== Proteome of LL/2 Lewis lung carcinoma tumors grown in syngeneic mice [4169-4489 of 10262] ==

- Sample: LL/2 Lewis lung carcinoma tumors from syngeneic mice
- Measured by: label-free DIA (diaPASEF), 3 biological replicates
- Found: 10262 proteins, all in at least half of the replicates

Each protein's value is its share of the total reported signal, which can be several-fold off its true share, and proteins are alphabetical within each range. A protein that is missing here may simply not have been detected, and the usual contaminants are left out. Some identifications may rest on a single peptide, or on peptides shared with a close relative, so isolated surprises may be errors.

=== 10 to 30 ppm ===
- Lysosomal cobalamin transporter ABCD4 (Abcd4)
- Succinate-semialdehyde dehydrogenase, mitochondrial (Aldh5a1)
- UDP-N-acetylglucosamine transferase subunit ALG14 (Alg14)
- Polyunsaturated fatty acid 5-lipoxygenase (Alox5)
- Alpha-methylacyl-CoA racemase (Amacr)
- Anaphase-promoting complex subunit 7 (Anapc7)
- Ankyrin repeat and MYND domain-containing protein 2 (Ankmy2)
- Serine/threonine-protein phosphatase 6 regulatory ankyrin repeat subunit B (Ankrd44)
- Ankyrin repeat domain-containing protein 46 (Ankrd46)
- tRNA endonuclease ANKZF1 (Ankzf1)
- Adenomatous polyposis coli protein 2 (Apc2)
- Gamma-secretase subunit APH-1A (Aph1a)
- Beta-2-glycoprotein 1 (Apoh)
- Aquaporin-11 (Aqp11)
- Rho guanine nucleotide exchange factor 25 (Arhgef25)
- Abnormal spindle-like microcephaly-associated protein homolog (Aspm)
- Autophagy-related protein 16-1 (Atg16l1)
- Cysteine protease ATG4B (Atg4b)
- Phospholipid-transporting ATPase IH (Atp11a)
- BPTF-associated chromatin complex component 1 (Bacc1)
- 2-oxoisovalerate dehydrogenase subunit beta, mitochondrial (Bckdhb)
- Bcl-2-like protein 1 (Bcl2l1)
- B-cell CLL/lymphoma 7 protein family member C (Bcl7c)
- BCL2/adenovirus E1B 19 kDa protein-interacting protein 2 (Bnip2)
- F-box/WD repeat-containing protein 1A (Btrc)
- Splicing factor Cactin (Cactin)
- Calcium/calmodulin-dependent protein kinase type 1 (Camk1)
- Caspase-9 (Casp9)
- E3 ubiquitin-protein ligase CBL (Cbl)
- Coiled-coil domain-containing protein 12 (Ccdc12)
- Coiled-coil domain-containing protein 6 (Ccdc6)
- Cyclin-L1 (Ccnl1)
- CD276 antigen (Cd276)
- CD2-associated protein (Cd2ap)
- CMRF35-like molecule 3 (Cd300ld3)
- B-cell differentiation antigen CD72 (Cd72)
- CD82 antigen (Cd82)
- SLAM family member 5 (Cd84)
- Centrosomal protein of 63 kDa (Cep63)
- Centrin-3 (Cetn3)
- Chromodomain-helicase-DNA-binding protein 2 (Chd2)
- Rab proteins geranylgeranyltransferase component A 1 (Chm)
- Charged multivesicular body protein 6 (Chmp6)
- Chromosome transmission fidelity protein 18 homolog (Chtf18)
- H(+)/Cl(-) exchange transporter 7 (Clcn7)
- C-type lectin domain family 6 member A (Clec6a)
- CAP-Gly domain-containing linker protein 1 (Clip1)
- Polyribonucleotide 5'-hydroxyl-kinase Clp1 (Clp1)
- Nuclear envelope phosphatase-regulatory subunit 1 (Cnep1r1)
- Conserved oligomeric Golgi complex subunit 4 (Cog4)
- Collagen alpha-1(XI) chain (Col11a1)
- COMM domain-containing protein 7 (Commd7)
- Di-N-acetylchitobiase (Ctbs)
- Carboxy-terminal domain RNA polymerase II polypeptide A small phosphatase 1 (Ctdsp1)
- CTTNBP2 N-terminal-like protein (Cttnbp2nl)
- Sterol 26-hydroxylase, mitochondrial (Cyp27a1)
- Cytochrome P450 4F3 (Cyp4f3)
- DET1- and DDB1-associated protein 1 (Dda1)
- Putative hydrolase DDAH2 (Ddah2)
- Triacylglycerol hydrolase DDHD2 (Ddhd2)
- DENN domain-containing protein 4C (Dennd4c)
- Diacylglycerol O-acyltransferase 1 (Dgat1)
- Protein diaphanous homolog 2 (Diaph2)
- Disks large-associated protein 4 (Dlgap4)
- Dystrophin (Dmd)
- DnaJ homolog subfamily C member 16 (Dnajc16)
- DnaJ homolog subfamily C member 24 (Dnajc24)
- DnaJ homolog subfamily C member 5 (Dnajc5)
- DnaJ homolog subfamily C member 9 (Dnajc9)
- Deoxyribonuclease-2-alpha (Dnase2)
- 2-(3-amino-3-carboxypropyl)histidine synthase subunit 2 (Dph2)
- Endothelin-converting enzyme 1 (Ece1)
- Endothelial differentiation-related factor 1 (Edf1)
- EEF1A lysine methyltransferase 1 (Eef1akmt1)
- Egl nine homolog 1 (Egln1)
- EH domain-binding protein 1-like protein 1 (Ehbp1l1)
- Histone-lysine N-methyltransferase EHMT2 (Ehmt2)
- Elongator complex protein 4 (Elp4)
- Protein enabled homolog (Enah)
- ERI1 exoribonuclease 3 (Eri3)
- Exocyst complex component 2 (Exoc2)
- Exostosin-2 (Ext2)
- Prothrombin (F2)
- Protein FAM234B (Fam234b)
- F-box/LRR-repeat protein 20 (Fbxl20)
- F-box/WD repeat-containing protein 8 (Fbxw8)
- FAD-dependent oxidoreductase domain-containing protein 1 (Foxred1)
- FXYD domain-containing ion transport regulator 5 (Fxyd5)
- Large ribosomal subunit protein mL64 (Gadd45gip1)
- Gigaxonin (Gan)
- Gem-associated protein 2 (Gemin2)
- GDP-L-fucose synthase (Gfus)
- PDZ domain-containing protein GIPC1 (Gipc1)
- Gap junction alpha-1 protein (Gja1)
- Glomulin (Glmn)
- Glia maturation factor beta (Gmfb)
- GEM-interacting protein (Gmip)
- Glucosamine-6-phosphate deaminase 2 (Gnpda2)
- Golgi phosphoprotein 3 (Golph3)
- Golgi phosphoprotein 3-like (Golph3l)
- Golgi SNAP receptor complex member 1 (Gosr1)
- Golgi SNAP receptor complex member 2 (Gosr2)
- Glycerol-3-phosphate acyltransferase 1, mitochondrial (Gpam)
- Protein GPR107 (Gpr107)
- Golgi pH regulator (Gpr89)
- GRAM domain-containing protein 4 (Gramd4)
- Glycogen synthase kinase-3 alpha (Gsk3a)
- General transcription factor 3C polypeptide 5 (Gtf3c5)
- Histone deacetylase 3 (Hdac3)
- Hepatoma-derived growth factor-related protein 3 (Hdgfl3)
- E3 ubiquitin-protein ligase HECTD3 (Hectd3)
- DNA helicase B (Helb)
- Serine protease HTRA1 (Htra1)
- Interferon-related developmental regulator 1 (Ifrd1)
- Immunoglobulin kappa chain variable 6-17 (Igkv6-17)
- Integrator complex subunit 5 (Ints5)
- Integrator complex subunit 8 (Ints8)
- Interferon regulatory factor 3 (Irf3)
- Iron-sulfur cluster assembly enzyme ISCU (Iscu)
- Interferon-stimulated 20 kDa exonuclease-like 2 (Isg20l2)
- T-cell immunomodulatory protein (Itfg1)
- Integrin alpha-X (Itgax)
- Integrin beta-3 (Itgb3)
- Inter-alpha-trypsin inhibitor heavy chain H3 (Itih3)
- Protein ITPRID2 (Itprid2)
- BTB/POZ domain-containing adapter for CUL3-mediated RhoA degradation protein 3 (Kctd10)
- Dyslexia-associated protein KIAA0319-like protein (Kiaa0319l)
- Kinesin-like protein KIF15 (Kif15)
- Kelch domain-containing protein 4 (Klhdc4)
- Kelch-like protein 22 (Klhl22)
- Kelch-like protein 9 (Klhl9)
- Kinetochore-associated protein 1 (Kntc1)
- Protein KRI1 homolog (Kri1)
- Keratin, type II cytoskeletal 7 (Krt7)
- RNA polymerase-associated protein LEO1 (Leo1)
- Leptin receptor gene-related protein (Leprot)
- Hormone-sensitive lipase (Lipe)
- Low-density lipoprotein receptor-related protein 4 (Lrp4)
- Leucine-rich repeat-containing protein 41 (Lrrc41)
- Volume-regulated anion channel subunit LRRC8D (Lrrc8d)
- Mitochondrial assembly of ribosomal large subunit protein 1 (Malsu1)
- Mitogen-activated protein kinase kinase kinase 20 (Map3k20)
- Mitogen-activated protein kinase 12 (Mapk12)
- Induced myeloid leukemia cell differentiation protein Mcl-1 homolog (Mcl1)
- Germinal-center associated nuclear protein (Mcm3ap)
- Mitochondrial calcium uniporter regulator 1 (Mcur1)
- Mediator of DNA damage checkpoint protein 1 (Mdc1)
- Magnesium-dependent phosphatase 1 (Mdp1)
- Mediator of RNA polymerase II transcription subunit 14 (Med14)
- MICAL-like protein 2 (Micall2)
- MICOS complex subunit MIC13 (Micos13)
- Migration and invasion enhancer 1 (Mien1)
- Mesoderm induction early response protein 1 (Mier1)
- Mitochondrial intermediate peptidase (Mipep)
- Mitotic interactor and substrate of PLK1 (Misp)
- Small ribosomal subunit protein uS10m (Mrps10)
- Small ribosomal subunit protein uS14m (Mrps14)
- NADH-ubiquinone oxidoreductase chain 2 (mt-Nd2)
- Mitochondrial amidoxime-reducing component 1 (Mtarc1)
- Transcription termination factor 3, mitochondrial (Mterf3)
- 5-formyltetrahydrofolate cyclo-ligase (Mthfs)
- Metaxin-2 (Mtx2)
- Myosin-4 (Myh4)
- Arylamine N-acetyltransferase 2 (Nat2)
- Nibrin (Nbn)
- Nuclear cap-binding protein subunit 3 (Ncbp3)
- Nuclear transcription factor Y subunit gamma (Nfyc)
- NF-kappa-B-repressing factor (Nkrf)
- Nucleolar protein 8 (Nol8)
- Ribosome biogenesis protein NOP53 (Nop53)
- Nitric oxide synthase-interacting protein (Nosip)
- Neuronal pentraxin-1 (Nptx1)
- Non-structural maintenance of chromosomes element 3 homolog (Nsmce3)
- 5'-nucleotidase domain-containing protein 1 (Nt5dc1)
- U8 snoRNA-decapping enzyme (Nudt16)
- Out at first protein homolog (Oaf)
- 2'-5'-oligoadenylate synthase-like protein 2 (Oasl2)
- Metalloendopeptidase OMA1, mitochondrial (Oma1)
- Origin recognition complex subunit 3 (Orc3)
- Origin recognition complex subunit 5 (Orc5)
- ORM1-like protein 3 (Ormdl3)
- Ig kappa chain V-V region MOPC 21 (P01634)
- Presenilin-associated rhomboid-like protein, mitochondrial (Parl)
- Protein mono-ADP-ribosyltransferase PARP14 (Parp14)
- Pericentriolar material 1 protein (Pcm1)
- 3-phosphoinositide-dependent protein kinase 1 (Pdpk1)
- Retrotransposon-derived protein PEG10 (Peg10)
- Peroxisomal membrane protein PEX13 (Pex13)
- Peroxisomal targeting signal 1 receptor (Pex5)
- Geranylgeranyl transferase type-1 subunit beta (Pggt1b)
- Phosphatase and actin regulator 4 (Phactr4)
- Lysine-specific demethylase PHF2 (Phf2)
- Phosphatidylinositol 4-kinase beta (Pi4kb)
- E3 SUMO-protein ligase PIAS2 (Pias2)
- Phosphatidylinositol 4-phosphate 3-kinase C2 domain-containing subunit alpha (Pik3c2a)
- Phosphatidylinositol 4,5-bisphosphate 3-kinase catalytic subunit gamma isoform (Pik3cg)
- 1-phosphatidylinositol 3-phosphate 5-kinase (Pikfyve)
- Cytoplasmic phosphatidylinositol transfer protein 1 (Pitpnc1)
- Phospholipase D2 (Pld2)
- Pleckstrin homology domain-containing family A member 2 (Plekha2)
- Probable thioesterase PNKD (Pnkd)
- Patatin-like phospholipase domain-containing protein 5 (Pnpla5)
- DNA polymerase subunit gamma-1 (Polg)
- DNA-directed RNA polymerase I subunit RPA49 (Polr1e)
- DNA-directed RNA polymerase I subunit RPA34 (Polr1g)
- Peptidyl-prolyl cis-trans isomerase-like 3 (Ppil3)
- Serine/threonine-protein phosphatase 4 regulatory subunit 2 (Ppp4r2)
- Lysosomal thioesterase PPT2 (Ppt2)
- 5'-AMP-activated protein kinase subunit beta-2 (Prkab2)
- Protein arginine N-methyltransferase 3 (Prmt3)
- Protein arginine N-methyltransferase 7 (Prmt7)
- Major prion protein (Prnp)
- Pentatricopeptide repeat-containing protein 2, mitochondrial (Ptcd2)
- Phosphatidylglycerophosphatase and protein-tyrosine phosphatase 1 (Ptpmt1)
- tRNA pseudouridine synthase Pus10 (Pus10)
- Protein C19orf12 homolog (Q8WUR0)
- Uncharacterized protein C11orf98 homolog (Q9D937)
- Ras-related protein Rab-23 (Rab23)
- Rab GTPase-activating protein 1-like (Rabgap1l)
- Geranylgeranyl transferase type-2 subunit beta (Rabggtb)
- RNA-binding motif protein, X-linked 2 (Rbmx2)
- Retinol-binding protein 1 (Rbp1)
- E3 ubiquitin-protein ligase RBX1 (Rbx1)
- REST corepressor 1 (Rcor1)
- Replication factor C subunit 1 (Rfc1)
- Rho-related GTP-binding protein RhoQ (Rhoq)
- Receptor-interacting serine/threonine-protein kinase 3 (Ripk3)
- Regulator of MON1-CCZ1 complex (Rmc1)
- Ribonuclease H1 (Rnaseh1)
- Ribonuclease H2 subunit A (Rnaseh2a)
- E3 ubiquitin-protein ligase RNF123 (Rnf123)
- E3 ubiquitin-protein ligase RING2 (Rnf2)
- Protein XRP2 (Rp2)
- Active regulator of SIRT1 (Rps19bp1)
- Ribosomal protein S6 kinase delta-1 (Rps6kc1)
- Ribosomal RNA processing protein 36 homolog (Rrp36)
- Arginine/serine-rich protein 1 (Rsrp1)
- SR-related and CTD-associated factor 4 (Scaf4)
- Splicing regulator SDE2 (Sde2)
- Protein transport protein Sec16A (Sec16a)
- Alpha-1-antitrypsin 1-5 (Serpina1e)
- Homeobox protein SIX4 (Six4)
- Solute carrier family 35 member F6 (Slc35f6)
- Zinc transporter ZIP6 (Slc39a6)
- Schlafen family member 1 (Slfn1)
- Ribosome biogenesis protein SLX9 homolog (Slx9)
- Nonsense-mediated mRNA decay factor SMG8 (Smg8)
- Small integral membrane protein 12 (Smim12)
- Vacuolar-sorting protein SNF8 (Snf8)
- Sorting nexin-13 (Snx13)
- Sorting nexin-8 (Snx8)
- Son of sevenless homolog 1 (Sos1)
- Spartin (Spart)
- Spermatogenesis-associated serine-rich protein 2 (Spats2)
- Spindlin-1 (Spin1)
- Sulfiredoxin-1 (Srxn1)
- AMSH-like protease (Stambpl1)
- STEAP1 protein (Steap1)
- Metalloreductase STEAP4 (Steap4)
- CST complex subunit STN1 (Stn1)
- Sin3 histone deacetylase corepressor complex component SDS3 (Suds3)
- SURP and G-patch domain-containing protein 1 (Sugp1)
- Surfeit locus protein 2 (Surf2)
- Synaptogyrin-3 (Syngr3)
- TGF-beta-activated kinase 1 and MAP3K7-binding protein 1 (Tab1)
- RISC-loading complex subunit TARBP2 (Tarbp2)
- Tubulin-specific chaperone C (Tbcc)
- Telomeric repeat-binding factor 2 (Terf2)
- Testis-expressed protein 30 (Tex30)
- Transcription factor A, mitochondrial (Tfam)
- Protein THEMIS2 (Themis2)
- Fructose-2,6-bisphosphatase TIGAR (Tigar)
- Mitochondrial import inner membrane translocase subunit Tim10 B (Timm10b)
- Mitochondrial import inner membrane translocase subunit Tim21 (Timm21)
- Thymidine kinase, cytosolic (Tk1)
- Transducin-like enhancer protein 1 (Tle1)
- Toll-like receptor 7 (Tlr7)
- Transmembrane protein 106A (Tmem106a)
- Transmembrane protein 120A (Tmem120a)
- Membralin (Tmem259)
- Transmembrane protein 41A (Tmem41a)
- Transmembrane protease serine 6 (Tmprss6)
- 182 kDa tankyrase-1-binding protein (Tnks1bp1)
- Toll-interacting protein (Tollip)
- Trafficking protein particle complex subunit 12 (Trappc12)
- Trafficking protein particle complex subunit 2-like protein (Trappc2l)
- Trafficking protein particle complex subunit 6B (Trappc6b)
- Transcription intermediary factor 1-alpha (Trim24)
- E3 ubiquitin-protein ligase TRIM56 (Trim56)
- E3 ubiquitin-protein ligase TRIM65 (Trim65)
- Triple functional domain protein (Trio)
- tRNA (guanine(27)-N(2))-dimethyltransferase (Trmt1l)
- tRNA (adenine(58)-N(1))-methyltransferase non-catalytic subunit TRM6 (Trmt6)
- Zinc finger transcription factor Trps1 (Trps1)
- Tetratricopeptide repeat protein 27 (Ttc27)
- Tubulin beta-2B chain (Tubb2b)
- Terminal uridylyltransferase 7 (Tut7)
- Thioredoxin-like protein 4A (Txnl4a)
- Ubiquitin-conjugating enzyme E2 H (Ube2h)
- Upstream-binding protein 1 (Ubp1)
- Uridine-cytidine kinase 1 (Uck1)
- Ubiquitin carboxyl-terminal hydrolase 46 (Usp46)
- Ubiquitin carboxyl-terminal hydrolase 8 (Usp8)
- U3 small nucleolar RNA-associated protein 14 homolog A (Utp14a)
- rRNA-processing protein UTP23 homolog (Utp23)
- Versican core protein (Vcan)
- Intermembrane lipid transfer protein VPS13A (Vps13a)
- Vacuolar protein sorting-associated protein 52 homolog (Vps52)
- Wings apart-like protein homolog (Wapl)
- WD repeat-containing protein 41 (Wdr41)
- WD repeat-containing protein 44 (Wdr44)
- WD repeat-containing protein 55 (Wdr55)
- Protein Wiz (Wiz)
- Carbohydrate deacetylase (Ydjc)
- Protein YIPF6 (Yipf6)
- Zinc finger CCHC domain-containing protein 24 (Zcchc24)
- Zinc finger TRAF-type-containing protein 1 (Zftraf1)
- Zinc finger protein 800 (Znf800)
- Zinc finger SWIM domain-containing protein 8 (Zswim8)
- Zinc finger protein ZXDC (Zxdc)
- Zinc finger ZZ-type and EF-hand domain-containing protein 1 (Zzef1)